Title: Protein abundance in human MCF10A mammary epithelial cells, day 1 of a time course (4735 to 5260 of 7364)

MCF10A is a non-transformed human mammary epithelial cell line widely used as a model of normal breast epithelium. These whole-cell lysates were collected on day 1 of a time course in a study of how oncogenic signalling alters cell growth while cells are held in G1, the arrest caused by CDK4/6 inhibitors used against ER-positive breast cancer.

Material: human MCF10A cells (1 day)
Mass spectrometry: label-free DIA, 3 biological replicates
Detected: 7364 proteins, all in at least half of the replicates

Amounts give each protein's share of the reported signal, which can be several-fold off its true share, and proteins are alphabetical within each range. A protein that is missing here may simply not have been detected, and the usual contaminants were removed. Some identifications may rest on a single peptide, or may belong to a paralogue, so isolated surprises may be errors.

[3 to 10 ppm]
ATP-binding cassette sub-family C member 5 (ABCC5); Tyrosine-protein kinase ABL1 (ABL1); Acetyl-CoA carboxylase 2 (ACACB); Isobutyryl-CoA dehydrogenase, mitochondrial (ACAD8); Acyl-coenzyme A thioesterase 1 (ACOT1); Acyl-CoA synthetase short-chain family member 3, mitochondrial (ACSS3); Actin-related protein 6 (ACTR6); Disintegrin and metalloproteinase domain-containing protein 17 (ADAM17); Adhesion G protein-coupled receptor E5 (ADGRE5); Adhesion G-protein coupled receptor V1 (ADGRV1); Actin filament-associated protein 1 (AFAP1); AF4/FMR2 family member 4 (AFF4); Aftiphilin (AFTPH); 1-acyl-sn-glycerol-3-phosphate acyltransferase alpha (AGPAT1); Allograft inflammatory factor 1-like (AIF1L).
LIM domain-containing protein ajuba (AJUBA); A-kinase anchor protein 10, mitochondrial (AKAP10); UDP-N-acetylglucosamine transferase subunit ALG13 (ALG13); Alpha-ketoglutarate-dependent dioxygenase alkB homolog 4 (ALKBH4); Angiomotin-like protein 1 (AMOTL1); Archaemetzincin-2 (AMZ2); Anoctamin-6 (ANO6); AP-3 complex subunit beta-2 (AP3B2); AP-4 complex subunit epsilon-1 (AP4E1); DNA dC->dU-editing enzyme APOBEC-3C (APOBEC3C); Rho GTPase-activating protein 27 (ARHGAP27); Rho guanine nucleotide exchange factor 11 (ARHGEF11); Rho guanine nucleotide exchange factor 12 (ARHGEF12); Rho guanine nucleotide exchange factor 18 (ARHGEF18); Rho guanine nucleotide exchange factor 5 (ARHGEF5).
Arpin (ARPIN); Arylsulfatase A (ARSA); Histone chaperone ASF1B (ASF1B); Arginyl-tRNA--protein transferase 1 (ATE1); Autophagy-related protein 2 homolog A (ATG2A); Phospholipid-transporting ATPase IH (ATP11A); ATPase inhibitor, mitochondrial (ATP5IF1); Serine/threonine-protein kinase ATR (ATR); Attractin (ATRN); Small ribosomal subunit protein mS38 (AURKAIP1); Galactosylgalactosylxylosylprotein 3-beta-glucuronosyltransferase 3 (B3GAT3); BAG family molecular chaperone regulator 1 (BAG1); Bromodomain adjacent to zinc finger domain protein 2A (BAZ2A); B-cell receptor-associated protein 29 (BCAP29); B-cell CLL/lymphoma 7 protein family member A (BCL7A).
BET1-like protein (BET1L); BICD family-like cargo adapter 2 (BICDL2); Biogenesis of lysosome-related organelles complex 1 subunit 2 (BLOC1S2); BMP-2-inducible protein kinase (BMP2K); BCL2/adenovirus E1B 19 kDa protein-interacting protein 2 (BNIP2); Biorientation of chromosomes in cell division protein 1-like 1 (BOD1L1); BLOC-1-related complex subunit 7 (BORCS7); Bromodomain-containing protein 8 (BRD8); UPF0235 protein C15orf40 (C15orf40); Protein Njmu-R1 (C17orf75); Nuclear nucleic acid-binding protein C1D (C1D); C2 domain-containing protein 5 (C2CD5); Ashwin (C2orf49); Uncharacterized protein C6orf132 (C6orf132); Caspase activity and apoptosis inhibitor 1 (CAAP1).
Calcium-binding and coiled-coil domain-containing protein 1 (CALCOCO1); Calcium-binding and coiled-coil domain-containing protein 2 (CALCOCO2); Calcium/calmodulin-dependent protein kinase II inhibitor 1 (CAMK2N1/CAMK2N2); Guided entry of tail-anchored proteins factor CAMLG (CAMLG); Caspase recruitment domain-containing protein 6 (CARD6); Carnosine N-methyltransferase (CARNMT1); N-acetylneuraminate 9-O-acetyltransferase (CASD1); Caveolin-2 (CAV2); Cystathionine beta-synthase (CBS); Coiled-coil domain-containing protein 127 (CCDC127); Thyroid transcription factor 1-associated protein 26 (CCDC59); Coiled-coil domain-containing protein 85C (CCDC85C); Coiled-coil domain-containing protein 9B (CCDC9B); Cyclin-A2 (CCNA2); G1/S-specific cyclin-D1 (CCND1).
CD151 antigen (CD151); CD320 antigen (CD320); CD99 antigen (CD99); Pre-mRNA-processing factor 17 (CDC40); Cdc42 effector protein 2 (CDC42EP2); Cadherin-13 (CDH13); Cyclin-dependent kinase 2-associated protein 1 (CDK2AP1); CDK5 regulatory subunit-associated protein 2 (CDK5RAP2); Phosphatidate cytidylyltransferase 2 (CDS2); Chromodomain Y-like protein (CDYL); Major centromere autoantigen B (CENPB); Centrosomal protein 43 (CEP43); Centrosomal protein of 55 kDa (CEP55); Chromatin assembly factor 1 subunit B (CHAF1B); Mitochondrial intermembrane space import and assembly protein 40 (CHCHD4).
MICOS complex subunit MIC25 (CHCHD6); Carbohydrate sulfotransferase 14 (CHST14); Protein Churchill (CHURC1); Cytosolic iron-sulfur assembly component 2A (CIAO2A); Citron Rho-interacting kinase (CIT); H(+)/Cl(-) exchange transporter 7 (CLCN7); CXADR-like membrane protein (CLMP); Bis(monoacylglycero)phosphate synthase CLN5 (CLN5); COX assembly mitochondrial protein 2 homolog (CMC2); C-Maf-inducing protein (CMIP); CCR4-NOT transcription complex subunit 4 (CNOT4); Protein canopy homolog 3 (CNPY3); Catechol O-methyltransferase domain-containing protein 1 (COMTD1); Coordinator of PRMT5 and differentiation stimulator (COPRS); Ubiquinone biosynthesis O-methyltransferase, mitochondrial (COQ3).
Atypical kinase COQ8B, mitochondrial (COQ8B); Coronin-2A (CORO2A); Probable serine carboxypeptidase CPVL (CPVL); Death domain-containing protein CRADD (CRADD); Cyclic AMP-responsive element-binding protein 1 (CREB1); CREB-regulated transcription coactivator 1 (CRTC1); Lambda-crystallin homolog (CRYL1); Casein kinase I isoform gamma-3 (CSNK1G3); Cysteine and glycine-rich protein 2 (CSRP2); Pro-cathepsin H (CTSH); Cytoplasmic tRNA 2-thiolation protein 1 (CTU1); Cullin-7 (CUL7); CXXC-type zinc finger protein 1 (CXXC1); Cytoplasmic FMR1-interacting protein (CYFIP2); Cytochrome P450 4F11 (CYP4F11).
Cysteine-rich tail protein 1 (CYSRT1); Disabled homolog 2-interacting protein (DAB2IP); Dynactin subunit 5 (DCTN5); Dynactin subunit 6 (DCTN6); Triacylglycerol hydrolase DDHD2 (DDHD2); Epithelial discoidin domain-containing receptor 1 (DDR1); Diacylglycerol kinase zeta (DGKZ); Dehydrogenase/reductase SDR family member 1 (DHRS1); Protein diaphanous homolog 3 (DIAPH3); Divergent protein kinase domain 2A (DIPK2A); Disks large-associated protein 5 (DLGAP5); Distal membrane-arm assembly complex protein 1 (DMAC1); DNA methyltransferase 1-associated protein 1 (DMAP1); DNA replication ATP-dependent helicase/nuclease DNA2 (DNA2); Deoxyribonuclease-1-like 1 (DNASE1L1).
Protein DOP1B (DOP1B); Dipeptidyl peptidase 8 (DPP8); Desmocollin-2 (DSC2); tRNA-dihydrouridine(16/17) synthase [NAD(P)(+)]-like (DUS1L); Dual specificity protein phosphatase 1 (DUSP1); Dual specificity protein phosphatase 4 (DUSP4); Segment polarity protein dishevelled homolog DVL-1 (DVL1); Dysferlin (DYSF); Enoyl-CoA hydratase domain-containing protein 3, mitochondrial (ECHDC3); Erythroid differentiation-related factor 1 (EDRF1); Peroxisomal bifunctional enzyme (EHHADH); Histone-lysine N-methyltransferase EHMT1 (EHMT1); Probable RNA-binding protein EIF1AD (EIF1AD); Very long chain fatty acid elongase 5 (ELOVL5); Elongator complex protein 5 (ELP5).
Ectonucleoside triphosphate diphosphohydrolase 6 (ENTPD6); Ephrin type-A receptor 1 (EPHA1); ETS domain-containing transcription factor ERF (ERF); Protein eva-1 homolog A (EVA1A); Exocyst complex component 6 (EXOC6); Fatty-acid amide hydrolase 1 (FAAH); Uncharacterized protein FAM241A (FAM241A); F-box only protein 2 (FBXO2); F-box only protein 38 (FBXO38); F-BAR domain only protein 2 (FCHO2); Fibroblast growth factor-binding protein 1 (FGFBP1); Four and a half LIM domains protein 3 (FHL3); Acidic fibroblast growth factor intracellular-binding protein (FIBP); Protein FMC1 homolog (FMC1); Formin-binding protein 4 (FNBP4).
Forkhead box protein K2 (FOXK2); Fucose-1-phosphate guanylyltransferase (FPGT); Ferritin light chain (FTL); tRNA (cytidine(32)/guanosine(34)-2'-O)-methyltransferase (FTSJ1); Alpha-(1,6)-fucosyltransferase (FUT8); Glutamine amidotransferase-like class 1 domain-containing protein 1 (GATD1); Ganglioside-induced differentiation-associated protein 1 (GDAP1); Gem-associated protein 7 (GEMIN7); Glial fibrillary acidic protein (GFAP); ADP-ribosylation factor-binding protein GGA2 (GGA2); Glycosyltransferase 8 domain-containing protein 1 (GLT8D1); Geminin (GMNN); Guanine nucleotide-binding protein subunit alpha-15 (GNA15); Guanine nucleotide-binding protein G(i) subunit alpha-1 (GNAI1); Golgin subfamily A member 1 (GOLGA1).
Golgin subfamily A member 7 (GOLGA7); GPALPP motifs-containing protein 1 (GPALPP1); Glycerol-3-phosphate acyltransferase 3 (GPAT3); GPN-loop GTPase 3 (GPN3); Protein GPR107 (GPR107); Integral membrane protein GPR180 (GPR180); Progranulin (GRN); Glutathione S-transferase Mu 3 (GSTM3); General transcription factor IIE subunit 1 (GTF2E1); General transcription factor IIH subunit 2 (GTF2H2/GTF2H2C); General transcription factor IIH subunit 3 (GTF2H3); Histone H3.3 (H3-3A); Very-long-chain (3R)-3-hydroxyacyl-CoA dehydratase 2 (HACD2); HAUS augmin-like complex subunit 5 (HAUS5); HAUS augmin-like complex subunit 6 (HAUS6).
Histone deacetylase 7 (HDAC7); Probable helicase with zinc finger domain (HELZ); 3'-5' exoribonuclease HELZ2 (HELZ2); Homogentisate 1,2-dioxygenase (HGD); Protein HID1 (HID1); Biotin--protein ligase (HLCS); Hydroxymethylglutaryl-CoA lyase, mitochondrial (HMGCL); High mobility group nucleosome-binding domain-containing protein 4 (HMGN4); Histone PARylation factor 1 (HPF1); BLOC-2 complex member HPS3 (HPS3); BLOC-2 complex member HPS5 (HPS5); Heat shock 70 kDa protein 12A (HSPA12A); Hydrocephalus-inducing protein homolog (HYDIN); DNA-binding protein inhibitor ID-1 (ID1); Interleukin-1 beta (IL1B).
Interleukin-1 receptor accessory protein (IL1RAP); Inositol monophosphatase 2 (IMPA2); Insulin receptor substrate 2 (IRS2); Iron-sulfur cluster assembly 1 homolog, mitochondrial (ISCA1); Iron-sulfur cluster assembly enzyme ISCU (ISCU); Ubiquitin-like protein ISG15 (ISG15); T-cell immunomodulatory protein (ITFG1); Inositol 1,4,5-trisphosphate-gated calcium channel ITPR2 (ITPR2); Protein jagunal homolog 1 (JAGN1); Intermediate conductance calcium-activated potassium channel protein 4 (KCNN4); Keratinocyte-associated transmembrane protein 2 (KCT2); Lysine-specific demethylase 5C (KDM5C); Kinase D-interacting substrate of 220 kDa (KIDINS220); Kinesin-like protein KIF3B (KIF3B); Kinesin-associated protein 3 (KIFAP3).
Krueppel-like factor 5 (KLF5); Histone-lysine N-methyltransferase 2C (KMT2C); KxDL motif-containing protein 1 (KXD1); Trans-3-hydroxy-L-proline dehydratase (L3HYPDH); Serine beta-lactamase-like protein LACTB, mitochondrial (LACTB); Laminin subunit beta-2 (LAMB2); L-lactate dehydrogenase A-like 6B (LDHAL6B); Galectin-7 (LGALS7); Galectin-related protein (LGALSL); LIM domain-containing protein 1 (LIMD1); Phosphatidate phosphatase LPIN3 (LPIN3); Leucine-rich repeat and calponin homology domain-containing protein 1 (LRCH1); Leucine-rich repeat and calponin homology domain-containing protein 4 (LRCH4); Leucine-rich repeat-containing protein 41 (LRRC41); Macoilin (MACO1).
Microtubule-associated protein 1 light chain 3 beta 2 (MAP1LC3B2/MAP1LC3B); Dual specificity mitogen-activated protein kinase kinase 7 (MAP2K7); MAP7 domain-containing protein 3 (MAP7D3); Target of rapamycin complex 2 subunit MAPKAP1 (MAPKAP1); Microtubule-associated protein RP/EB family member 2 (MAPRE2); MAP/microtubule affinity-regulating kinase 3 (MARK3); Methionine--tRNA ligase, mitochondrial (MARS2); Microtubule-associated serine/threonine-protein kinase 4 (MAST4); Methyl-CpG-binding domain protein 1 (MBD1); Membrane-bound glycerophospholipid O-acyltransferase 2 (MBOAT2); Myelin basic protein (MBP); Mapk-regulated corepressor-interacting protein 1 (MCRIP1); Enoyl-[acyl-carrier-protein] reductase, mitochondrial (MECR); Mediator of RNA polymerase II transcription subunit 10 (MED10); Mediator of RNA polymerase II transcription subunit 11 (MED11).
Mediator of RNA polymerase II transcription subunit 20 (MED20); Mediator of RNA polymerase II transcription subunit 27 (MED27); Mediator of RNA polymerase II transcription subunit 29 (MED29); Myocyte-specific enhancer factor 2D (MEF2D); N(6)-adenosine-methyltransferase non-catalytic subunit METTL14 (METTL14); tRNA N(3)-cytidine methyltransferase METTL2A (METTL2A); Alpha-1,3-mannosyl-glycoprotein 4-beta-N-acetylglucosaminyltransferase B (MGAT4B); Methylated-DNA--protein-cysteine methyltransferase (MGMT); Calcium uptake protein 2, mitochondrial (MICU2); MAP kinase-interacting serine/threonine-protein kinase 1 (MKNK1); Protein ENL (MLLT1); Malonyl-CoA decarboxylase, mitochondrial (MLYCD); Methylmalonic aciduria type A protein, mitochondrial (MMAA); MOB kinase activator 2 (MOB2); Molybdopterin synthase catalytic subunit (MOCS2).
Maestro heat-like repeat-containing protein family member 1 (MROH1); Large ribosomal subunit protein bL32m (MRPL32); Large ribosomal subunit protein mL42 (MRPL42); Small ribosomal subunit protein uS14m (MRPS14); Small ribosomal subunit protein bS18m (MRPS18C); NADH-ubiquinone oxidoreductase chain 4 (MT-ND4); Phosphatidylinositol-3,5-bisphosphate 3-phosphatase MTMR14 (MTMR14); Mucin-1 (MUC1); Unconventional myosin-X (MYO10); NGFI-A-binding protein 2 (NAB2); Neuron navigator 2 (NAV2); Condensin-2 complex subunit D3 (NCAPD3); Nuclear receptor corepressor 1 (NCOR1); Kinetochore protein NDC80 homolog (NDC80); Nuclear distribution protein nudE homolog 1 (NDE1).
Nucleolus and neural progenitor protein (NEPRO); Sialidase-1 (NEU1); Neurofibromin (NF1); Nuclear factor 1 C-type (NFIC); Nuclear transcription factor Y subunit beta (NFYB); NHS-like protein 1 (NHSL1); Magnesium transporter NIPA1 (NIPA1); Nucleolar protein 8 (NOL8); NOP protein chaperone 1 (NOPCHAP1); Nuclear receptor 2C2-associated protein (NR2C2AP); Nuclear respiratory factor 1 (NRF1); Non-structural maintenance of chromosomes element 1 homolog (NSMCE1); E3 SUMO-protein ligase NSE2 (NSMCE2); Non-structural maintenance of chromosomes element 4 homolog A (NSMCE4A); Endonuclease III-like protein 1 (NTHL1).
Obscurin-like protein 1 (OBSL1); Protein OS-9 (OS9); Oxysterol-binding protein 2 (OSBP2); Oxysterol-binding protein-related protein 1 (OSBPL1A); Pantothenate kinase 2, mitochondrial (PANK2); Pannexin-1 (PANX1); Bifunctional 3'-phosphoadenosine 5'-phosphosulfate synthase 2 (PAPSS2); Poly(ADP-ribose) glycohydrolase (PARG); Presenilin-associated rhomboid-like protein, mitochondrial (PARL); Protein mono-ADP-ribosyltransferase PARP12 (PARP12); Pterin-4-alpha-carbinolamine dehydratase 2 (PCBD2); Pre-mRNA cleavage complex 2 protein Pcf11 (PCF11); Programmed cell death protein 2-like (PDCD2L); Phosducin-like protein (PDCL); Chronophin (PDXP).
PDZ domain-containing protein 8 (PDZD8); Plasmanylethanolamine desaturase 1 (PEDS1); Geranylgeranyl transferase type-1 subunit beta (PGGT1B); Phosphatase and actin regulator 4 (PHACTR4); Lysine-specific demethylase PHF2 (PHF2); PHD finger protein 23 (PHF23); Pleckstrin homology-like domain family B member 1 (PHLDB1); GPI-anchor transamidase component PIGU (PIGU); Phosphatidylinositol 4,5-bisphosphate 3-kinase catalytic subunit beta isoform (PIK3CB); PIN2/TERF1-interacting telomerase inhibitor 1 (PINX1); Membrane-associated phosphatidylinositol transfer protein 1 (PITPNM1); Membrane-associated tyrosine- and threonine-specific cdc2-inhibitory kinase (PKMYT1); 1-phosphatidylinositol 4,5-bisphosphate phosphodiesterase gamma-2 (PLCG2); Phospholipid scramblase 3 (PLSCR3); Plexin domain-containing protein 2 (PLXDC2).
Patatin-like phospholipase domain-containing protein 4 (PNPLA4); Pogo transposable element with KRAB domain (POGK); Protein O-glucosyltransferase 2 (POGLUT2); DNA polymerase delta subunit 3 (POLD3); DNA polymerase subunit gamma-1 (POLG); DNA-directed RNA polymerase II subunit GRINL1A, isoforms 4/5 (POLR2M); DNA-directed RNA polymerase III subunit RPC7 (POLR3G); Ribonuclease P protein subunit p29 (POP4); Neurabin-2 (PPP1R9B); Serine/threonine-protein phosphatase 2A 56 kDa regulatory subunit alpha isoform (PPP2R5A); Serine/threonine-protein phosphatase 6 regulatory subunit 2 (PPP6R2); Protein regulator of cytokinesis 1 (PRC1); 5'-AMP-activated protein kinase subunit beta-1 (PRKAB1); Protein arginine N-methyltransferase 9 (PRMT9); Pre-mRNA-processing factor 39 (PRPF39).
Peroxiredoxin-like 2C (PRXL2C); Proline-serine-threonine phosphatase-interacting protein 2 (PSTPIP2); Phosphatidylglycerophosphatase and protein-tyrosine phosphatase 1 (PTPMT1); Tyrosine-protein phosphatase non-receptor type 9 (PTPN9); Receptor-type tyrosine-protein phosphatase alpha (PTPRA); 6-pyruvoyl tetrahydrobiopterin synthase (PTS); Peroxisomal membrane protein 2 (PXMP2); Ras-related protein Rab-33B (RAB33B); Ras-related protein Rab-4B (RAB4B); Rab9 effector protein with kelch motifs (RABEPK); Ran-binding protein 9 (RANBP9); Ran guanine nucleotide release factor (RANGRF); RasGAP-activating-like protein 1 (RASAL1); Ras GTPase-activating protein nGAP (RASAL2); Ras-specific guanine nucleotide-releasing factor 2 (RASGRF2).
Ribosomal biogenesis factor (RBIS); RNA-binding protein 6 (RBM6); RNA binding motif protein, X-linked-like-1 (RBMXL1); RNA-binding protein with multiple splicing (RBPMS); RCC1-like G exchanging factor-like protein (RCC1L); Riboflavin kinase (RFK); RanBP2-like and GRIP domain-containing protein 4 (RGPD4); RANBP2-like and GRIP domain-containing protein 8 (RGPD8); RAD50-interacting protein 1 (RINT1); Serine/threonine-protein kinase RIO2 (RIOK2); Required for meiotic nuclear division protein 1 homolog (RMND1); E3 ubiquitin-protein transferase RMND5A (RMND5A); Ribonuclease H1 (RNASEH1); Ribonuclease T2 (RNASET2); E3 ubiquitin-protein ligase RNF114 (RNF114).
E3 ubiquitin-protein ligase RNF123 (RNF123); E3 ubiquitin-protein ligase RNF31 (RNF31); Ribonuclease P protein subunit p14 (RPP14); Ribonuclease P protein subunit p40 (RPP40); Ribosomal protein S6 kinase alpha-5 (RPS6KA5); Mitochondrial mRNA pseudouridine synthase RPUSD3 (RPUSD3); Ras-responsive element-binding protein 1 (RREB1); RUN and FYVE domain-containing protein 2 (RUFY2); Protein S100-A8 (S100A8); Protein S100-A9 (S100A9); Protein S100-P (S100P); Sacsin (SACS); Protein Smaug homolog 1 (SAMD4A); Protein Smaug homolog 2 (SAMD4B); Secretory carrier-associated membrane protein 4 (SCAMP4).
Stearoyl-CoA desaturase 5 (SCD5); Succinate dehydrogenase cytochrome b560 subunit, mitochondrial (SDHC); Semaphorin-4B (SEMA4B); Septin-5 (SEPTIN5); N-sulphoglucosamine sulphohydrolase (SGSH); SH3 domain-binding protein 4 (SH3BP4); Sialate O-acetylesterase (SIAE); NAD-dependent protein deacetylase sirtuin-2 (SIRT2); NAD-dependent protein deacylase sirtuin-6 (SIRT6); Excitatory amino acid transporter 1 (SLC1A3); Mitochondrial thiamine pyrophosphate carrier (SLC25A19); Mitochondrial glutathione transporter SLC25A40 (SLC25A40); Long-chain fatty acid transport protein 1 (SLC27A1); Choline transporter-like protein 1 (SLC44A1); Sodium- and chloride-dependent creatine transporter 1 (SLC6A8).
Cystine/glutamate transporter (SLC7A11); SWI/SNF-related matrix-associated actin-dependent regulator of chromatin subfamily A member 2 (SMARCA2); Structural maintenance of chromosomes protein 5 (SMC5); Essential MCU regulator, mitochondrial (SMDT1); Nonsense-mediated mRNA decay factor SMG7 (SMG7); Small integral membrane protein 20 (SMIM20); Protein-lysine N-trimethyltransferase SMYD5 (SMYD5); Sorting nexin-18 (SNX18); Sorting nexin-24 (SNX24); Sorting nexin-7 (SNX7); Sortilin-related receptor (SORL1); Spermatogenesis-associated protein 20 (SPATA20); Kinetochore protein Spc24 (SPC24); Sphingosine kinase 1 (SPHK1); Spindlin-1 (SPIN1).
Kunitz-type protease inhibitor 2 (SPINT2); Serine palmitoyltransferase 3 (SPTLC3); Serine racemase (SRR); Protein SSXT (SS18); CMP-N-acetylneuraminate-beta-galactosamide-alpha-2,3-sialyltransferase 4 (ST3GAL4); StAR-related lipid transfer protein 7, mitochondrial (STARD7); Signal transducer and activator of transcription 2 (STAT2); Starch-binding domain-containing protein 1 (STBD1); Serine/threonine-protein kinase 32C (STK32C); Serine/threonine-protein kinase 38-like (STK38L); Syntaxin-17 (STX17); Syntaxin-8 (STX8); Sin3 histone deacetylase corepressor complex component SDS3 (SUDS3); Formylglycine-generating enzyme (SUMF1); Sulfite oxidase, mitochondrial (SUOX).
Synaptojanin-1 (SYNJ1); Synergin gamma (SYNRG); Transcription initiation factor TFIID subunit 6 (TAF6); Transgelin (TAGLN); Protein TANC2 (TANC2); tRNA (guanosine(18)-2'-O)-methyltransferase TARBP1 (TARBP1); TBC1 domain family member 17 (TBC1D17); TBC1 domain family member 22A (TBC1D22A); TBC1 domain family member 25 (TBC1D25); TATA-box-binding protein (TBP); Tudor domain-containing protein 7 (TDRD7); Transcriptional enhancer factor TEF-1 (TEAD1); Teneurin-3 (TENM3); Telomeric repeat-binding factor 2 (TERF2); Transcription factor AP-2-alpha (TFAP2A).
Alpha-globin transcription factor CP2 (TFCP2); THO complex subunit 7 (THOC7); Mitochondrial import inner membrane translocase subunit Tim22 (TIMM22); Serine/threonine-protein kinase tousled-like 2 (TLK2); Bax inhibitor 1 (TMBIM6); Transmembrane emp24 domain-containing protein 1 (TMED1); Transmembrane protein 115 (TMEM115); Protein kish-A (TMEM167A); Transmembrane protein 192 (TMEM192); Transmembrane protein 201 (TMEM201); Transmembrane protein 237 (TMEM237); Transmembrane protein 245 (TMEM245); Mechanosensitive cation channel TMEM63A (TMEM63A); Mechanosensitive cation channel TMEM63B (TMEM63B); Transmembrane protein 87A (TMEM87A).
Trimethyllysine dioxygenase, mitochondrial (TMLHE); Thiol S-methyltransferase TMT1A (TMT1A); Transmembrane and ubiquitin-like domain-containing protein 1 (TMUB1); Tumor necrosis factor alpha-induced protein 8 (TNFAIP8); TRAF-type zinc finger domain-containing protein 1 (TRAFD1); Trafficking protein particle complex subunit 2 (TRAPPC2/TRAPPC2B); Trafficking protein particle complex subunit 6B (TRAPPC6B); Trafficking protein particle complex subunit 9 (TRAPPC9); Transcription intermediary factor 1-alpha (TRIM24); Zinc finger protein RFP (TRIM27); Tripartite motif-containing protein 3 (TRIM3); E3 ubiquitin-protein ligase TRIM56 (TRIM56); Transient receptor potential cation channel subfamily M member 4 (TRPM4); tRNA-splicing endonuclease subunit Sen15 (TSEN15); Tetraspanin-13 (TSPAN13/TSPAN31).
Pre-rRNA-processing protein TSR2 homolog (TSR2); Tetratricopeptide repeat protein 9C (TTC9C); Dual specificity protein kinase TTK (TTK); Speckle targeted PIP5K1A-regulated poly(A) polymerase (TUT1); Twisted gastrulation protein homolog 1 (TWSG1); Thioredoxin domain-containing protein 15 (TXNDC15); Peroxisomal leader peptide-processing protease (TYSND1); Ubiquitin-conjugating enzyme E2 D1 (UBE2D1/UBE2D4); Ubiquitin-conjugating enzyme E2 D3 (UBE2D3); NEDD8-conjugating enzyme UBE2F (UBE2F); UbiA prenyltransferase domain-containing protein 1 (UBIAD1); E3 ubiquitin-protein ligase UBR2 (UBR2); Uridine-cytidine kinase-like 1 (UCKL1); E3 ubiquitin-protein ligase UHRF2 (UHRF2); Protein unc-119 homolog B (UNC119B).
Ubiquinol-cytochrome c reductase complex assembly factor 1 (UQCC1); Ubiquinol-cytochrome-c reductase complex assembly factor 3 (UQCC3); Ubiquinol-cytochrome c reductase complex assembly factor 6 (UQCC6); Vesicle transport protein USE1 (USE1); Ubiquitin carboxyl-terminal hydrolase 13 (USP13); Ubiquitin carboxyl-terminal hydrolase 3 (USP3); Protein UXT (UXT); Vitamin-K-epoxide reductase (warfarin-sensitive) (VKORC1L1); Vacuolar ATPase assembly protein VMA12 (VMA12); Vacuolar protein sorting-associated protein 26C (VPS26C); Vacuolar protein sorting-associated protein 41 homolog (VPS41); Vesicle transport through interaction with t-SNAREs homolog 1A (VTI1A); Actin-binding protein WASF1 (WASF1); WD repeat and FYVE domain-containing protein 1 (WDFY1); WD repeat-containing protein 7 (WDR7).
Telomerase Cajal body protein 1 (WRAP53); Xyloside xylosyltransferase 1 (XXYLT1); YEATS domain-containing protein 4 (YEATS4); Protein YIPF6 (YIPF6); Splicing factor YJU2 (YJU2); Zinc finger and BTB domain-containing protein 7A (ZBTB7A); Zinc finger CCCH-type antiviral protein 1-like (ZC3HAV1L); Palmitoyltransferase ZDHHC13 (ZDHHC13); Zinc finger protein-like 1 (ZFPL1); Zinc finger CCCH-type with G patch domain-containing protein (ZGPAT); Zinc fingers and homeoboxes protein 1 (ZHX1); Zinc finger MIZ domain-containing protein 1 (ZMIZ1); Zinc finger MYM-type protein 1 (ZMYM1); Zinc finger protein 761 (ZNF761); NFX1-type zinc finger-containing protein 1 (ZNFX1).
Protein zwilch homolog (ZWILCH).